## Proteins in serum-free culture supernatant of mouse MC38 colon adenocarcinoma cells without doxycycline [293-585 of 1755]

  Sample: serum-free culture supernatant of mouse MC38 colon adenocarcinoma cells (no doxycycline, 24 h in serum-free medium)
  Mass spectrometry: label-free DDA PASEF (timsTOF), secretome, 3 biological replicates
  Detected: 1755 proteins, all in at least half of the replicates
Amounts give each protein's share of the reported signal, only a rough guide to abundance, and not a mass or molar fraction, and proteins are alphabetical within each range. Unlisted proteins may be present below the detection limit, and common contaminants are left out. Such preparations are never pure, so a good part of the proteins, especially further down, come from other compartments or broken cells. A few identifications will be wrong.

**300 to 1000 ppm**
  Abi1 (Abl interactor 1)
  Acin1 (Apoptotic chromatin condensation inducer in the nucleus)
  Aco1 (Cytoplasmic aconitate hydratase)
  Acot7 (Cytosolic acyl coenzyme A thioester hydrolase)
  Actr3 (Actin-related protein 3)
  Adprh (ADP-ribosylhydrolase ARH1)
  Adsl (Adenylosuccinate lyase)
  Adss2 (Adenylosuccinate synthetase isozyme 2)
  Agrn (Agrin)
  Ahsa1 (Activator of 90 kDa heat shock protein ATPase homolog 1)
  Aimp1 (Aminoacyl tRNA synthase complex-interacting multifunctional protein 1)
  Ak2 (Adenylate kinase 2, mitochondrial)
  Akr1b8 (Aldose reductase-related protein 2)
  Anp32a (Acidic leucine-rich nuclear phosphoprotein 32 family member A)
  Anp32e (Acidic leucine-rich nuclear phosphoprotein 32 family member E)
  Anxa2 (Annexin A2)
  Api5 (Apoptosis inhibitor 5)
  Aplp2 (Amyloid beta precursor like protein 2)
  Arcn1 (Coatomer subunit delta)
  Atox1 (Copper transport protein ATOX1)
  Atp6v1g1 (V-type proton ATPase subunit G 1)
  Bag3 (BAG family molecular chaperone regulator 3)
  Baiap2 (BAR/IMD domain-containing adapter protein 2)
  Bcat1 (Branched-chain-amino-acid aminotransferase, cytosolic)
  Bin1 (Myc box-dependent-interacting protein 1)
  Blmh (Bleomycin hydrolase)
  Blvrb (Flavin reductase (NADPH))
  Btf3 (Transcription factor BTF3)
  Calr (Calreticulin)
  Cap1 (Adenylyl cyclase-associated protein 1)
  Caprin1 (Caprin-1)
  Cbx3 (Chromobox protein homolog 3)
  Cct4 (T-complex protein 1 subunit delta)
  Cct8 (T-complex protein 1 subunit theta)
  Cd14 (Monocyte differentiation antigen CD14)
  Cdk4 (Cyclin-dependent kinase 4)
  Cdv3 (Protein CDV3)
  Chl1 (Neural cell adhesion molecule L1-like protein)
  Chst14 (Carbohydrate sulfotransferase 14)
  Ciapin1 (Anamorsin)
  Cobll1 (Cordon-bleu protein-like 1)
  Col6a2 (Collagen alpha-2(VI) chain)
  Copb1 (Coatomer subunit beta)
  Copg1 (Coatomer subunit gamma-1)
  Cops4 (COP9 signalosome complex subunit 4)
  Cryz (Quinone oxidoreductase)
  Cryzl1 (Quinone oxidoreductase-like protein 1)
  Csrp2 (Cysteine and glycine-rich protein 2)
  Cstb (Cystatin-B)
  Ctbs (Di-N-acetylchitobiase)
  Ctsc (Dipeptidyl peptidase 1)
  Cttn (Src substrate cortactin)
  Cul4b (Cullin-4B)
  Cx3cl1 (Fractalkine)
  Cycs (Cytochrome c, somatic)
  Dap (Death-associated protein 1)
  Dbnl (Drebrin-like protein)
  Ddx39b (Spliceosome RNA helicase Ddx39b)
  Ddx5 (Probable ATP-dependent RNA helicase DDX5)
  Ddx6 (Probable ATP-dependent RNA helicase DDX6)
  Dhx15 (ATP-dependent RNA helicase DHX15)
  Dnase2 (Deoxyribonuclease-2-alpha)
  Dnmt1 (DNA (cytosine-5)-methyltransferase 1)
  Dut (Deoxyuridine 5'-triphosphate nucleotidohydrolase)
  Edf1 (Endothelial differentiation-related factor 1)
  Efemp2 (EGF-containing fibulin-like extracellular matrix protein 2)
  Ehd1 (EH domain-containing protein 1)
  Eif1 (Eukaryotic translation initiation factor 1)
  Eif1ax (Eukaryotic translation initiation factor 1A, X-chromosomal)
  Eif4h (Eukaryotic translation initiation factor 4H)
  Eif5b (Eukaryotic translation initiation factor 5B)
  Eif6 (Eukaryotic translation initiation factor 6)
  Epb41l2 (Band 4.1-like protein 2)
  Eprs1 (Bifunctional glutamate/proline--tRNA ligase)
  Erh (Enhancer of rudimentary homolog)
  Etf1 (Eukaryotic peptide chain release factor subunit 1)
  Fbln1 (Fibulin-1)
  Fkbp3 (Peptidyl-prolyl cis-trans isomerase FKBP3)
  Fkbp4 (Peptidyl-prolyl cis-trans isomerase FKBP4)
  Flnc (Filamin-C)
  Fth1 (Ferritin heavy chain)
  Fubp1 (Far upstream element-binding protein 1)
  G3bp1 (Ras GTPase-activating protein-binding protein 1)
  Ganab (Neutral alpha-glucosidase AB)
  Gart (Trifunctional purine biosynthetic protein adenosine-3)
  Gclm (Glutamate--cysteine ligase regulatory subunit)
  Gla (Alpha-galactosidase A)
  Gnb1 (Guanine nucleotide-binding protein G(I)/G(S)/G(T) subunit beta-1)
  Gsr (Glutathione reductase, mitochondrial)
  Gstm1 (Glutathione S-transferase Mu 1)
  H2ax (Histone H2AX)
  H4c1 (Histone H4)
  Hars1 (Histidine--tRNA ligase, cytoplasmic)
  Hdgf (Hepatoma-derived growth factor)
  Hdlbp (Vigilin)
  Hgfac (Hepatocyte growth factor activator serine protease)
  Hirip3 (HIRA-interacting protein 3)
  Hmbs (Porphobilinogen deaminase)
  Hmgn2 (Non-histone chromosomal protein HMG-17)
  Hmgn5 (High mobility group nucleosome-binding domain-containing protein 5)
  Hnrnpc (Heterogeneous nuclear ribonucleoproteins C1/C2)
  Hnrnpdl (Heterogeneous nuclear ribonucleoprotein D-like)
  Hnrnph1 (Heterogeneous nuclear ribonucleoprotein H)
  Hnrnpl (Heterogeneous nuclear ribonucleoprotein L)
  Hnrnpu (Heterogeneous nuclear ribonucleoprotein U)
  Hprt1 (Hypoxanthine-guanine phosphoribosyltransferase)
  Hsp90b1 (Endoplasmin)
  Hspa1b (Heat shock 70 kDa protein 1B)
  Hspa4l (Heat shock 70 kDa protein 4L)
  Hspb8 (Heat shock protein beta-8)
  Hspd1 (60 kDa heat shock protein, mitochondrial)
  Hspe1 (10 kDa heat shock protein, mitochondrial)
  Hyou1 (Hypoxia up-regulated protein 1)
  Hypk (Huntingtin-interacting protein K)
  Idh1 (Isocitrate dehydrogenase [NADP] cytoplasmic)
  Igfbp2 (Insulin-like growth factor-binding protein 2)
  Igfbp6 (Insulin-like growth factor-binding protein 6)
  Inhba (Inhibin beta A chain)
  Ipo9 (Importin-9)
  Iqgap1 (Ras GTPase-activating-like protein IQGAP1)
  Itpa (Inosine triphosphate pyrophosphatase)
  Jpt2 (Jupiter microtubule associated homolog 2)
  Khdrbs1 (KH domain-containing, RNA-binding, signal transduction-associated protein 1)
  Kif5b (Kinesin-1 heavy chain)
  Ktn1 (Kinectin)
  Lap3 (Cytosol aminopeptidase)
  Larp1 (La-related protein 1)
  Lfng (Beta-1,3-N-acetylglucosaminyltransferase lunatic fringe)
  Lgals3bp (Galectin-3-binding protein)
  Lgmn (Legumain)
  Llph (Protein LLP homolog)
  Lmna (Prelamin-A/C)
  Lrp1 (Prolow-density lipoprotein receptor-related protein 1)
  Lrrc59 (Leucine-rich repeat-containing protein 59)
  Lsm1 (U6 snRNA-associated Sm-like protein LSm1)
  Ltbp1 (Latent-transforming growth factor beta-binding protein 1)
  Lyar (Cell growth-regulating nucleolar protein)
  Map4 (Microtubule-associated protein 4)
  Map4k4 (Mitogen-activated protein kinase kinase kinase kinase 4)
  Mapre1 (Microtubule-associated protein RP/EB family member 1)
  Mcts1 (Malignant T-cell-amplified sequence 1)
  Mdh1 (Malate dehydrogenase, cytoplasmic)
  Me1 (NADP-dependent malic enzyme)
  Metap2 (Methionine aminopeptidase 2)
  Mki67 (Proliferation marker protein Ki-67)
  Mmp2 (72 kDa type IV collagenase)
  Mtpn (Myotrophin)
  Mybbp1a (Myb-binding protein 1A)
  Myo1c (Unconventional myosin-Ic)
  Nap1l4 (Nucleosome assembly protein 1-like 4)
  Ndrg1 (Protein NDRG1)
  Niban2 (Protein Niban 2)
  Nmt1 (Glycylpeptide N-tetradecanoyltransferase 1)
  Nol8 (Nucleolar protein 8)
  Nono (Non-POU domain-containing octamer-binding protein)
  Notch2 (Neurogenic locus notch homolog protein 2)
  Npepps (Puromycin-sensitive aminopeptidase)
  Nploc4 (Nuclear protein localization protein 4 homolog)
  Nrdc (Nardilysin)
  Nsfl1c (NSFL1 cofactor p47)
  Ola1 (Obg-like ATPase 1)
  Opa1 (Dynamin-like GTPase OPA1, mitochondrial)
  Osbp (Oxysterol-binding protein 1)
  Otub1 (Ubiquitin thioesterase OTUB1)
  P10404 (MLV-related proviral Env polyprotein)
  P4hb (Protein disulfide-isomerase)
  Pafah1b1 (Platelet-activating factor acetylhydrolase IB subunit beta)
  Pak2 (Serine/threonine-protein kinase PAK 2)
  Palm (Paralemmin-1)
  Pam (Peptidyl-glycine alpha-amidating monooxygenase)
  Papss1 (Bifunctional 3'-phosphoadenosine 5'-phosphosulfate synthase 1)
  Pcbp1 (Poly(rC)-binding protein 1)
  Pcbp2 (Poly(rC)-binding protein 2)
  Pcmt1 (Protein-L-isoaspartate(D-aspartate) O-methyltransferase)
  Pdcd5 (Programmed cell death protein 5)
  Pdcd6ip (Programmed cell death 6-interacting protein)
  Pfdn5 (Prefoldin subunit 5)
  Pgm1 (Phosphoglucomutase-1)
  Pitpnb (Phosphatidylinositol transfer protein beta isoform)
  Pla2g7 (Platelet-activating factor acetylhydrolase)
  Plaa (Phospholipase A-2-activating protein)
  Plcg2 (1-phosphatidylinositol 4,5-bisphosphate phosphodiesterase gamma-2)
  Plod2 (Procollagen-lysine,2-oxoglutarate 5-dioxygenase 2)
  Plod3 (Multifunctional procollagen lysine hydroxylase and glycosyltransferase LH3)
  Pmm2 (Phosphomannomutase 2)
  Pnp (Purine nucleoside phosphorylase)
  Ppic (Peptidyl-prolyl cis-trans isomerase C)
  Ppp1ca (Serine/threonine-protein phosphatase PP1-alpha catalytic subunit)
  Ppp2ca (Serine/threonine-protein phosphatase 2A catalytic subunit alpha isoform)
  Ppt1 (Palmitoyl-protein thioesterase 1)
  Prdx5 (Peroxiredoxin-5, mitochondrial)
  Prkar1a (cAMP-dependent protein kinase type I-alpha regulatory subunit)
  Prmt5 (Protein arginine N-methyltransferase 5)
  Pros1 (Vitamin K-dependent protein S)
  Prpf8 (Pre-mRNA-processing-splicing factor 8)
  Prune1 (Exopolyphosphatase PRUNE1)
  Psat1 (Phosphoserine aminotransferase)
  Psip1 (PC4 and SFRS1-interacting protein)
  Psma1 (Proteasome subunit alpha type-1)
  Psma2 (Proteasome subunit alpha type-2)
  Psma3 (Proteasome subunit alpha type-3)
  Psma5 (Proteasome subunit alpha type-5)
  Psma6 (Proteasome subunit alpha type-6)
  Psmb1 (Proteasome subunit beta type-1)
  Psmb4 (Proteasome subunit beta type-4)
  Psmc1 (26S proteasome regulatory subunit 4)
  Psmd2 (26S proteasome non-ATPase regulatory subunit 2)
  Psmd5 (26S proteasome non-ATPase regulatory subunit 5)
  Psmd9 (26S proteasome non-ATPase regulatory subunit 9)
  Psme1 (Proteasome activator complex subunit 1)
  Psme3 (Proteasome activator complex subunit 3)
  Psph (Phosphoserine phosphatase)
  Ptbp1 (Polypyrimidine tract-binding protein 1)
  Ptges3 (Prostaglandin E synthase 3)
  Pygb (Glycogen phosphorylase, brain form)
  Qars1 (Glutamine--tRNA ligase)
  Qdpr (Dihydropteridine reductase)
  Rac1 (Ras-related C3 botulinum toxin substrate 1)
  Ranbp3 (Ran-binding protein 3)
  Rangap1 (Ran GTPase-activating protein 1)
  Rars1 (Arginine--tRNA ligase, cytoplasmic)
  Rbbp4 (Histone-binding protein RBBP4)
  Rbmxl1 (RNA binding motif protein, X-linked-like-1)
  Rcc2 (Protein RCC2)
  Rdx (Radixin)
  Rpl17 (Large ribosomal subunit protein uL22)
  Rpl23 (Large ribosomal subunit protein uL14)
  Rpl23a (Large ribosomal subunit protein uL23)
  Rpl27 (Large ribosomal subunit protein eL27)
  Rpl32 (Large ribosomal subunit protein eL32)
  Rpl4 (Large ribosomal subunit protein uL4)
  Rpl5 (Large ribosomal subunit protein uL18)
  Rpl6 (Large ribosomal subunit protein eL6)
  Rpl7a (Large ribosomal subunit protein eL8)
  Rplp0 (Large ribosomal subunit protein uL10)
  Rps11 (Small ribosomal subunit protein uS17)
  Rps13 (Small ribosomal subunit protein uS15)
  Rps16 (Small ribosomal subunit protein uS9)
  Rps17 (Small ribosomal subunit protein eS17)
  Rps18 (Small ribosomal subunit protein uS13)
  Rps25 (Small ribosomal subunit protein eS25)
  Rps27 (Small ribosomal subunit protein eS27)
  Rps27l (Small ribosomal subunit protein eS27-like)
  Rps5 (Small ribosomal subunit protein uS7)
  Rps8 (Small ribosomal subunit protein eS8)
  Ruvbl1 (RuvB-like 1)
  S100a10 (Protein S100-A10)
  Sars1 (Serine--tRNA ligase, cytoplasmic)
  Sec23b (Protein transport protein Sec23B)
  Sec31a (Protein transport protein Sec31A)
  Serpine1 (Plasminogen activator inhibitor 1)
  Serpinf1 (Pigment epithelium-derived factor)
  Set (Protein SET)
  Sf3a1 (Splicing factor 3A subunit 1)
  Sf3b1 (Splicing factor 3B subunit 1)
  Sgta (Small glutamine-rich tetratricopeptide repeat-containing protein alpha)
  Sh3bgrl (Adapter Sh3bgrl)
  Sh3kbp1 (SH3 domain-containing kinase-binding protein 1)
  Slc3a2 (Amino acid transporter heavy chain SLC3A2)
  Snrpb (Small nuclear ribonucleoprotein-associated protein B)
  Snx9 (Sorting nexin-9)
  Spag9 (C-Jun-amino-terminal kinase-interacting protein 4)
  Sparcl1 (SPARC-like protein 1)
  Sptbn1 (Spectrin beta chain, non-erythrocytic 1)
  Ssb (Lupus La protein homolog)
  St13 (Hsc70-interacting protein)
  Stk24 (Serine/threonine-protein kinase 24)
  Sulf2 (Extracellular sulfatase Sulf-2)
  Tars1 (Threonine--tRNA ligase 1, cytoplasmic)
  Tcerg1 (Transcription elongation regulator 1)
  Tes (Testin)
  Tfrc (Transferrin receptor protein 1)
  Thop1 (Thimet oligopeptidase)
  Thrap3 (Thyroid hormone receptor-associated protein 3)
  Tln1 (Talin-1)
  Tnpo1 (Transportin-1)
  Tomm34 (Mitochondrial import receptor subunit TOM34)
  Tpm3 (Tropomyosin alpha-3 chain)
  Tsn (Translin)
  Ttll12 (Tubulin--tyrosine ligase-like protein 12)
  Txnl1 (Thioredoxin-like protein 1)
  Txnrd1 (Thioredoxin reductase 1, cytoplasmic)
  U2af2 (Splicing factor U2AF 65 kDa subunit)
  Ube2n (Ubiquitin-conjugating enzyme E2 N)
  Ube2v1 (Ubiquitin-conjugating enzyme E2 variant 1)
  Ufd1 (Ubiquitin recognition factor in ER-associated degradation protein 1)
  Usp14 (Ubiquitin carboxyl-terminal hydrolase 14)
  Usp5 (Ubiquitin carboxyl-terminal hydrolase 5)
  Vasp (Vasodilator-stimulated phosphoprotein)
  Vcl (Vinculin)
  Vldlr (Very low-density lipoprotein receptor)
  Ykt6 (Synaptobrevin homolog YKT6)
  Ywhag (14-3-3 protein gamma)